== PIP3 38:5 ==

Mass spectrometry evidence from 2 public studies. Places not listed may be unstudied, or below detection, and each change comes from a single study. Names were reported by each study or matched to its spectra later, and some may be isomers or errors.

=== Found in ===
A549-ACE2 cells (Homo sapiens); 1 study
brain (Mus musculus); 1 study
colon (Mus musculus); 1 study
heart (Mus musculus); 1 study
kidney (Mus musculus); 1 study
liver (Mus musculus); 1 study
lung (Mus musculus); 1 study
pancreas (Mus musculus); 1 study
skeletal muscle (Mus musculus); 1 study
small intestine (Mus musculus); 1 study
spleen (Mus musculus); 1 study
stomach (Mus musculus); 1 study
testis (Mus musculus); 1 study
white adipose tissue (Mus musculus); 1 study

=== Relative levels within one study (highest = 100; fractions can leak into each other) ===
Mus musculus: brain 100, heart 37, kidney 35, spleen 35, down to stomach 7

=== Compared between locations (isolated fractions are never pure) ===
liver vs brain, in Mus musculus: 3.9× lower (n=3)
white adipose tissue vs liver, in Mus musculus: 2.5× lower (n=3)